Title: GSN (Actin-depolymerizing factor), Oryctolagus cuniculus

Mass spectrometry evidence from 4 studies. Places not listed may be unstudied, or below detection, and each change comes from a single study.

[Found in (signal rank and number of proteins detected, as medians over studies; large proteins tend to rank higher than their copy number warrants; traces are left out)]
• heart left ventricle	rank 220 of 4300 (1 study)
• liver	rank 450 of 1100 (1 study)
• liver (Oryctolagus cuniculus with Rabbit haemorrhagic disease virus)	rank 720 of 1200 (1 study)

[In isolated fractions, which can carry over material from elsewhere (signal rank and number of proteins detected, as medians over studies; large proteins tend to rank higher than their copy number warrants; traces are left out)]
• blood serum, depleted of abundant proteins (Oryctolagus cuniculus with Schistosoma japonicum)	rank 25 of 280 (1 study)
• blood serum, depleted of abundant proteins	rank 30 of 310 (1 study)
• brain, extracellular vesicles	rank 180 of 1600 (1 study)

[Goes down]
• serum of New Zealand rabbits depleted of albumin and IgG; 6 weeks after Schistosoma japonicum infection vs before infection: 2.2× (n=3, technical repeats)